## REXO4 (RNA exonuclease 4) in Homo sapiens [Q9GZR2] (entries 1 to 250 of 501)

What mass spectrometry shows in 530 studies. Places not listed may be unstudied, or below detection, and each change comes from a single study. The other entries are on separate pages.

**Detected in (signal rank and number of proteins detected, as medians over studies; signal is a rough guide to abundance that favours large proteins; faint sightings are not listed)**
• Huh7 cells (Homo sapiens with MERS coronavirus): rank 960 of 6900 (1 study)
• fibroblasts (Homo sapiens with Human betaherpesvirus 5): rank 980 of 6900 (1 study)
• 293T cells: rank 1200 of 7600 (1 study)
• 293T cells (Homo sapiens with Severe acute respiratory syndrome coronavirus 2): rank 1200 of 7600 (1 study)
• KCNR cells: rank 1400 of 8700 (1 study)
• Flp-In T-REx 293 cells: rank 1400 of 8300 (1 study)
• RC-K8 cells: rank 1400 of 7800 (1 study)
• EBC-1 cells: rank 1400 of 7100 (1 study)
• SEM cells: rank 1500 of 8100 (1 study)
• MEL202 R625G-DEG cells: rank 1500 of 7900 (1 study)
• NCI-H1568 cells: rank 1500 of 7200 (1 study)
• SK-MEL-2 cells: rank 1500 of 6600 (1 study)
• pancreas: rank 1400 of 6200 (1 study)
• OVCAR-8 cells: rank 1500 of 6600 (1 study)
• BT-20 cells: rank 1700 of 8100 (1 study)
• SNU-423 cells: rank 1600 of 6600 (1 study)
• 1321N1 cells: rank 2100 of 11000 (1 study)
• KM12L4a cells: rank 1600 of 5600 (1 study)
• cancer cell lines: rank 1800 of 6900 (2 studies, 1300 to 2200)
• JJN-3 cells: rank 2000 of 8400 (1 study)
• QBI-293 cells: rank 1800 of 7000 (1 study)
• MAST109 cells: rank 2000 of 8700 (1 study)
• T-ALL cells: rank 1900 of 7500 (1 study)
• Caco-2 cells: rank 1800 of 6800 (3 studies, 1700 to 2600)
• PSN1 cells: rank 2100 of 8900 (1 study)
• Ishikawa cells: rank 1800 of 6800 (1 study)
• H460 cells: rank 1800 of 6500 (1 study)
• KYSE-270 cells: rank 2100 of 8300 (1 study)
• HaCaT cells (Homo sapiens with Human alphaherpesvirus 1): rank 1700 of 5800 (1 study)
• RKO cells: rank 1800 of 5900 (7 studies, 1000 to 2500)
• HL-60 cells: rank 1700 of 5500 (4 studies, 1100 to 2700)
• NALM-6 cells: rank 2100 of 8100 (1 study)
• SF188 cells: rank 1300 of 2800 (1 study)
• BLM cells: rank 2200 of 7700 (1 study)
• Huh7 cells (Homo sapiens with Severe acute respiratory syndrome coronavirus 2): rank 1900 of 5900 (2 studies, 1100 to 2700)
• endothelial colony forming cells: rank 2300 of 8300 (1 study)
• Mast97 cells: rank 2400 of 8700 (1 study)
• KMS-34 cells: rank 1700 of 4700 (1 study)
• LS180 cells: rank 2700 of 11000 (1 study)
• PLB-985 cells: rank 2000 of 5900 (1 study)
• HEL cells: rank 1900 of 5500 (1 study)
• metastatic pancreatic ductal adenocarcinoma tumor: rank 2200 of 7000 (1 study)
• HaCaT cells: rank 2400 of 8400 (3 studies, 1700 to 4400)
• KM12 cells: rank 2000 of 5500 (2 studies, 850 to 3100)
• osteosarcoma cells: rank 2200 of 7100 (1 study)
• Caco-2 cells (Homo sapiens with Severe acute respiratory syndrome coronavirus 2): rank 1900 of 5100 (4 studies, 1700 to 2900)
• Hep3B2.1-7 cells: rank 2200 of 6600 (1 study)
• naive pluripotent stem cells: rank 1800 of 4300 (1 study)
• Flp-In 293 cells: rank 2400 of 7700 (1 study)
• gastric cancer cell lines: rank 2400 of 7500 (1 study)
• U1 cells (Homo sapiens with Human immunodeficiency virus 1): rank 2200 of 6400 (1 study)
• HEK293 cells: rank 2300 of 6900 (35 studies, middle half 1900 to 2800)
• A549-ACE2 cells (Homo sapiens with Severe acute respiratory syndrome coronavirus 2): rank 2100 of 5700 (2 studies, 1300 to 3000)
• OCI-Ly1 cells: rank 2500 of 7900 (1 study)
• VL-17A cells: rank 2200 of 6100 (1 study)
• N/TERT-1 keratinocytes: rank 2400 of 6900 (1 study)
• Hs 578T cells: rank 2200 of 5800 (1 study)
• RPMI-8226 cells: rank 2300 of 6200 (2 studies, 1300 to 3200)
• HLE-B3 cells: rank 2000 of 4600 (1 study)
• DAOY cells: rank 2400 of 7000 (1 study)
• urothelial cells: rank 2500 of 7500 (1 study)
• prostate cancer cells: rank 2700 of 8400 (2 studies, 1700 to 3600)
• A431 cells: rank 2600 of 8000 (2 studies, 2000 to 3300)
• THP-1 macrophages: rank 2300 of 6300 (2 studies, 2000 to 2700)
• T2 cells: rank 2000 of 4700 (1 study)
• MEG-01 cells: rank 2500 of 7300 (2 studies, 2200 to 2900)
• SK-MEL-28 cells: rank 3100 of 11000 (1 study)
• SW480 and SW620 cells: rank 1800 of 3700 (1 study)
• T-REx-293 cells: rank 2500 of 7100 (2 studies, 2300 to 2600)
• HD-MB03 cells: rank 2000 of 4300 (2 studies, 1500 to 2400)
• luminal progenitor cells: rank 2300 of 5800 (1 study)
• RD cells (Homo sapiens with Enterovirus A71): rank 1500 of 2600 (1 study)
• urothelial cells (Homo sapiens with BK polyomavirus): rank 2600 of 7500 (1 study)
• pancreatic cancer cells: rank 2400 of 6300 (3 studies, 2100 to 3200)
• JeKo-1 cells: rank 2200 of 5500 (1 study)
• proximal tubular epithelial cells: rank 2400 of 6400 (1 study)
• D283 Med cells: rank 3000 of 9600 (1 study)
• GSC456 glioblastoma stem cells: rank 2500 of 7000 (1 study)
• fibroblasts: rank 2600 of 7300 (3 studies, 1800 to 2700)
• fibroblasts (Homo sapiens with Murine respirovirus): rank 2600 of 7300 (1 study)
• SaOS-2 cells: rank 2200 of 5400 (2 studies, 1500 to 2900)
• OV231 cells: rank 2600 of 7200 (1 study)
• Calu-3 cells (Homo sapiens with Severe acute respiratory syndrome coronavirus 2): rank 2700 of 7400 (3 studies, 1900 to 4600)
• SU.86.86 cells: rank 2700 of 7900 (1 study)
• SW480 cells: rank 2700 of 7400 (6 studies, 1800 to 3200)
• soleus muscle: rank 2400 of 5800 (1 study)
• ARPE-19 cells: rank 2800 of 8300 (1 study)
• enteroids: rank 2500 of 6300 (1 study)
• HEK293A cells: rank 2100 of 4400 (1 study)
• MDA-MB-468 cells: rank 2600 of 6700 (3 studies, 1900 to 2800)
• Huh7 cells (Homo sapiens with SARS coronavirus): rank 2500 of 6500 (1 study)
• Huh7 cells: rank 2700 of 7400 (9 studies, middle half 1600 to 3000)
• renal proximal tubular epithelial cells: rank 2800 of 7500 (1 study)
• SK-BR-3 cells: rank 2400 of 5700 (2 studies, 2100 to 2700)
• valve interstitial cells: rank 2800 of 7600 (1 study)
• HSC-6 cells: rank 1800 of 3200 (1 study)
• A549 cells (Homo sapiens with Severe acute respiratory syndrome coronavirus 2): rank 2500 of 6000 (2 studies, 2500 to 2600)
• renal proximal tubular epithelial cells (Homo sapiens with BK polyomavirus): rank 2900 of 7500 (1 study)
• OCI-AML2 cells: rank 2400 of 5200 (2 studies, 1700 to 3100)
• SK-N-BE(2) cells (Homo sapiens with Human alphaherpesvirus 3): rank 2500 of 5600 (1 study)
• NCI-H2030 cells: rank 2600 of 6200 (1 study)
• K562 cells: rank 2600 of 6200 (19 studies, middle half 2000 to 3000)
• HT-1080 cells: rank 3000 of 8200 (3 studies, 2600 to 3200)
• A549 cells (Homo sapiens with Influenza A virus): rank 3100 of 8600 (3 studies, 1600 to 3500)
• imBMEP-A cells: rank 2000 of 3500 (1 study)
• HFFF-TERT fibroblasts (Homo sapiens with Human betaherpesvirus 5): rank 2800 of 7000 (2 studies, 2300 to 3300)
• MM6 cells: rank 2600 of 5900 (1 study)
• HT-29 cells: rank 2900 of 7500 (5 studies, 1800 to 4100)
• colorectal cancer organoids: rank 2700 of 6200 (1 study)
• THP-1 macrophages (Homo sapiens with Vaccinia virus): rank 2900 of 7200 (1 study)
• prostate tumor orthograft (Homo sapiens with Mus musculus): rank 1900 of 3100 (1 study)
• SiHa cells (Homo sapiens with Human papillomavirus type 16): rank 2100 of 3900 (1 study)
• HEK293 Flp-In cells: rank 3100 of 8400 (1 study)
• A549 cells (Homo sapiens with Human adenovirus C serotype 5): rank 2600 of 5600 (1 study)
• LNCaP AI cells: rank 2800 of 6700 (1 study)
• cervical squamous cell carcinoma cells: rank 2700 of 6300 (1 study)
• fibroblasts (Homo sapiens with human cytomegalovirus): rank 2800 of 6600 (1 study)
• NCI-H1975 cells: rank 3100 of 7900 (1 study)
• T24 cells: rank 3000 of 7700 (2 studies, 1900 to 4200)
• MD55A3 cells: rank 3000 of 7700 (1 study)
• HEK293T cells: rank 2700 of 6100 (28 studies, middle half 1700 to 3300)
• iPSC-derived cardiomyocytes: rank 3200 of 8600 (2 studies, 2800 to 3600)
• SNU-C5 cells (Homo sapiens with Escherichia coli): rank 3300 of 9100 (1 study)
• RMG-1 cells: rank 1800 of 2500 (1 study)
• UT-7 cells: rank 2700 of 5900 (1 study)
• SK-MEL-147 cells: rank 3100 of 8000 (1 study)
• 1BR3-hTERT cells: rank 3000 of 7400 (1 study)
• AC16 cells (Homo sapiens with Severe acute respiratory syndrome coronavirus 2): rank 2300 of 4400 (1 study)
• HAP1 cells: rank 3000 of 7100 (10 studies, middle half 2700 to 3000)
• tumor pericytes: rank 2600 of 5600 (1 study)
• SUM159PT cells: rank 2700 of 6000 (4 studies, 1200 to 2900)
• Merkel cell carcinoma xenograft tumor (Homo sapiens with Mus musculus): rank 3700 of 11000 (1 study)
• keratinocytes: rank 2300 of 4200 (2 studies, 2000 to 2600)
• Jurkat cells: rank 3000 of 7100 (10 studies, middle half 2600 to 3800)
• MIA PaCa-2 cells: rank 2800 of 6100 (8 studies, middle half 2400 to 2900)
• TIG-3 cells: rank 2900 of 6700 (1 study)
• Mono-Mac-6 cells: rank 2800 of 6000 (1 study)
• MDA-MB-231 cells: rank 2900 of 6400 (14 studies, middle half 2600 to 3600)
• HepG2 cells: rank 3100 of 7400 (14 studies, middle half 2800 to 3600)
• SCC-25 cells: rank 2100 of 3300 (1 study)
• U937 cells: rank 2800 of 5800 (5 studies, 2200 to 3100)
• MDA-MB-231-LM2 cells: rank 2700 of 5600 (1 study)
• OCI cells: rank 1900 of 2900 (1 study)
• HPAC cells: rank 2900 of 6100 (1 study)
• Calu-3 cells: rank 3100 of 7400 (2 studies, 1600 to 4700)
• NCI-H660 cells: rank 3600 of 9500 (1 study)
• SIG-M5 cells: rank 2800 of 5800 (1 study)
• SNU-C5 cells: rank 3300 of 8000 (1 study)
• kidney tubular epithelial cells: rank 3500 of 9200 (1 study)
• A375 cells: rank 2900 of 6200 (10 studies, middle half 2300 to 3500)
• 22Rv1 cells: rank 2800 of 5500 (6 studies, 2000 to 4200)
• hESC-derived organoids: rank 3200 of 7200 (1 study)
• embryonic stem cells: rank 3200 of 7200 (5 studies, 2200 to 4400)
• SK-OV-3 cells: rank 2300 of 3900 (1 study)
• HFFF-TERT fibroblasts: rank 3100 of 6900 (2 studies, 2800 to 3400)
• T cells: rank 2600 of 4700 (2 studies, 2300 to 2800)
• A549 cells: rank 3200 of 7200 (17 studies, middle half 2700 to 3800)
• induced pluripotent stem cells: rank 3300 of 7800 (11 studies, middle half 3100 to 4200)
• HMC3 cells: rank 3400 of 8100 (2 studies, 3100 to 3700)
• OVCAR-3 cells: rank 3500 of 8700 (2 studies, 3400 to 3700)
• Ewing sarcoma cells: rank 3200 of 7300 (1 study)
• HFFF-TERT fibroblasts (Homo sapiens with Vaccinia virus): rank 3200 of 6900 (2 studies, 2800 to 3500)
• HFFF2 cells (Homo sapiens with Human betaherpesvirus 5): rank 3200 of 6800 (1 study)
• OMM2.3 cells: rank 2200 of 3300 (1 study)
• AGS cells: rank 2800 of 5300 (3 studies, 2500 to 3700)
• KG-1 cells: rank 3000 of 6000 (1 study)
• T47D cells: rank 3000 of 5900 (3 studies, 2600 to 3500)
• ERα-CALUX cells: rank 2700 of 4700 (1 study)
• NLF cells: rank 2300 of 3600 (1 study)
• NB4 cells: rank 3000 of 6000 (1 study)
• A2780 cells: rank 3400 of 7600 (2 studies, 3300 to 3400)
• stem cell-derived cerebral organoids: rank 2900 of 5600 (1 study)
• BxPC-3 cells: rank 2300 of 3400 (2 studies)
• BT-549 cells: rank 3300 of 7200 (2 studies, 3100 to 3500)
• BE(2)-C cells: rank 3400 of 7400 (1 study)
• NCI-H929 cells: rank 3600 of 8500 (1 study)
• PEO1 cells: rank 3100 of 6300 (1 study)
• MCF-7 cells: rank 3400 of 7200 (13 studies, middle half 2400 to 3900)
• A-498 cells: rank 3400 of 7400 (1 study)
• OPM-2 cells: rank 3600 of 8100 (1 study)
• bone marrow mesenchymal stem cells: rank 3300 of 7100 (1 study)
• Ramos cells: rank 2700 of 4500 (3 studies, 2600 to 2900)
• GAMG cells: rank 3400 of 7400 (1 study)
• A549-ACE2 cells: rank 3000 of 5700 (3 studies, 1300 to 4000)
• NCI-H1650 cells: rank 2300 of 3300 (1 study)
• RD cells: rank 3500 of 7700 (2 studies, 3300 to 3700)
• GP2d cells: rank 3200 of 6200 (1 study)
• VCaP cells: rank 3200 of 6300 (2 studies, 2900 to 3500)
• trophectoderm-like cells: rank 3700 of 8600 (1 study)
• iPSC-derived neurons: rank 3200 of 6300 (2 studies, 3100 to 3400)
• DLD-1 cells: rank 3300 of 6600 (5 studies, 1600 to 4000)
• CD34+ hematopoietic stem/progenitor cells: rank 3400 of 7000 (1 study)
• HCT116 cells: rank 3300 of 6700 (14 studies, middle half 2700 to 3800)
• KBM-7 cells: rank 3500 of 7500 (1 study)
• OECM-1 cells: rank 3300 of 6700 (1 study)
• MM.1S cells: rank 3400 of 7100 (2 studies, 3200 to 3700)
• BeWo b30 cells: rank 2600 of 4000 (1 study)
• AsPC-1 cells: rank 3300 of 6700 (1 study)
• giant cell tumor of bone cells: rank 3400 of 7000 (1 study)
• cultured cancer cells: rank 3700 of 8300 (1 study)
• LP-1 cells: rank 3700 of 8100 (1 study)
• KM12SM cells: rank 3400 of 6700 (1 study)
• K029A cells: rank 3300 of 6600 (1 study)
• HK-2 cells (Homo sapiens with Severe acute respiratory syndrome coronavirus 2): rank 2700 of 4300 (1 study)
• SK-N-BE(2) cells: rank 3300 of 6600 (2 studies, 2400 to 4300)
• HEL92.1.7 cells: rank 3200 of 5800 (1 study)
• PL-21 cells: rank 3200 of 5700 (1 study)
• SK-MEL-239 cells: rank 2900 of 4700 (1 study)
• HMy2.C1R cells: rank 3700 of 7700 (1 study)
• H441 cells: rank 3600 of 7600 (3 studies, 1500 to 5200)
• Kasumi-1 cells: rank 2800 of 4500 (3 studies, 2300 to 2900)
• SKM-1 cells: rank 3300 of 6000 (1 study)
• hTERT RPE-1 cells: rank 3600 of 7100 (1 study)
• pericytes: rank 3400 of 6500 (1 study)
• SK-N-BE(2)-C cells: rank 2900 of 4700 (1 study)
• SW1463 cells: rank 3900 of 8600 (1 study)
• A549 cells (Homo sapiens with Simian adenovirus Y25 with Severe acute respiratory syndrome coronavirus 2): rank 3400 of 6400 (1 study)
• embryoid bodies: rank 3600 of 7200 (1 study)
• pericytes (Homo sapiens with Severe acute respiratory syndrome coronavirus 2): rank 3500 of 6500 (1 study)
• midbrain organoids: rank 3400 of 6300 (1 study)
• LM3 cells: rank 3100 of 5300 (1 study)
• KG-1a cells: rank 3300 of 6000 (1 study)
• Ewing sarcoma xenograft tumors (Homo sapiens with Mus musculus): rank 3200 of 5600 (1 study)
• BT-474 cells: rank 3400 of 6100 (3 studies, 3200 to 3700)
• neural progenitor cells: rank 3700 of 7300 (3 studies, 3300 to 4800)
• U2OS cells: rank 3600 of 6700 (9 studies, middle half 2800 to 3800)
• pericytes (Homo sapiens with Human immunodeficiency virus 1 with Severe acute respiratory syndrome coronavirus 2): rank 3500 of 6500 (1 study)
• MV4-11 cells: rank 3800 of 7400 (3 studies, 3400 to 4200)
• LPS141 cells: rank 4000 of 8200 (1 study)
• LS1034 cells: rank 3900 of 7900 (1 study)
• PANC-1 cells: rank 3700 of 7200 (4 studies, 2900 to 4000)
• RS4;11 cells: rank 3400 of 5800 (1 study)
• SW620 cells: rank 3600 of 6800 (3 studies, 3400 to 3600)
• MCF10A cells: rank 3800 of 7200 (5 studies, 2900 to 4900)
• H1299 cells: rank 3900 of 7500 (2 studies, 3700 to 4000)
• THP-1 cells: rank 3500 of 6100 (10 studies, middle half 2800 to 3800)
• SD-1 cells: rank 3400 of 5700 (1 study)
• iPSC-derived cardiac cells: rank 3700 of 6800 (1 study)
• PC-3 cells: rank 3900 of 7500 (5 studies, 2400 to 4400)
• KM12C cells: rank 3700 of 6800 (1 study)
• H9 embryonic stem cells: rank 3000 of 4600 (1 study)
• OCI-AML5 cells: rank 3500 of 5900 (1 study)
• MOLT-4 cells: rank 3600 of 6100 (1 study)
• SW1990 cells: rank 3800 of 7000 (1 study)
• Panc 10.05 cells: rank 3400 of 5500 (1 study)
• LS174T cells: rank 3600 of 6000 (1 study)
• TEX cells: rank 3800 of 6800 (1 study)
• OCI-AML3 cells: rank 3400 of 5200 (2 studies, 2800 to 3900)
• iPSC-derived neuronal cells: rank 4100 of 7600 (1 study)
• cerebral organoids: rank 3700 of 6100 (2 studies, 2600 to 4800)